**Serine protease inhibitor Kazal-type 2 (Spink2) in Rattus norvegicus**

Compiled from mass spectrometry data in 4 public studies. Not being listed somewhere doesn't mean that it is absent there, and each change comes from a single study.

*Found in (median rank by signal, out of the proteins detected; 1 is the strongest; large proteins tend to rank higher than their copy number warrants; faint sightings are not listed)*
- testis — #580 of 3000 (4 studies, 310 to 1100)

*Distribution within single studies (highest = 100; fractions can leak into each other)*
- testis 100

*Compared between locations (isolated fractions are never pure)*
- Rattus norvegicus | testis vs kidney | quantified only in testis (n=4)